Title: Pseudomonas putida cpoB, Cell division coordinator CpoB [P0A130]

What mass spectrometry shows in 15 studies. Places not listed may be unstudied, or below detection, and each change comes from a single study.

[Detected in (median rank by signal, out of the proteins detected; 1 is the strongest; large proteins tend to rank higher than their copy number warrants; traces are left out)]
- cultured cells  rank 840 of 2000 (15 studies, middle half 760 to 1100)

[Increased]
- Pseudomonas putida KT2440 CRISPRi strains engineered for isoprenol production | CRISPRi PP_0812+PP_0813+PP_1317 vs control strain | 2.4x (n=3)

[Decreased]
- engineered Pseudomonas putida KT2440 strain 2162 cells | gacA deletion vs parent strain | 1.7x (n=4)
- Pseudomonas putida KT2440 wild-type strain cultures | glucose with acetate vs glucose alone | 2.2x (n=3)
- Pseudomonas putida KT2440 engineered strain 2595 | 48 h vs 8 h in deepwell plates | quantified only in deepwell 8 h (n=3)
- Pseudomonas putida KT2440 cells | 50 uM PQQ vs DMSO, start-phase culture | 1.6x (n=4)